Bacteroides thetaiotaomicron BT_3987, Endo-beta-N-acetylglucosaminidase F1

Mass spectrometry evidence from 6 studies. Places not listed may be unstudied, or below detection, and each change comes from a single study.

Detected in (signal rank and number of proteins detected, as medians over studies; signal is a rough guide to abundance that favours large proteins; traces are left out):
  cultured cells: no. 620 of 2000 (3 studies, 500 to 1000)
  cultured cells (Bacteroides thetaiotaomicron with Agathobacter rectalis): no. 730 of 2000 (1 study)

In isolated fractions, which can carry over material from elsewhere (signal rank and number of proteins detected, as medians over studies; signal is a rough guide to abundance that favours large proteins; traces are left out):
  cultured cells, outer membrane vesicles: no. 63 of 760 (1 study)
  cultured cells, membranes: no. 540 of 3200 (1 study)

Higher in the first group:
  egg-white protein vs yeast protein as sole carbon source — Bacteroides thetaiotaomicron VPI-5482 cultures in minimal medium — 2.9-fold (n=4)
  co-culture with Agathobacter rectalis vs mono-culture — Bacteroides thetaiotaomicron grown anaerobically in mGAM medium — 1.8-fold (n=4)

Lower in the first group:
  glucose-6-phosphate dehydrogenase (BT1221) deletion vs wild type — outer membrane vesicles from cultures of Bacteroides thetaiotaomicron VPI-5482 — 2.4-fold (n=5)
  BT1221 (G6PDH) deletion vs wild type — whole cells of Bacteroides thetaiotaomicron VPI-5482 — 1.5-fold (n=6)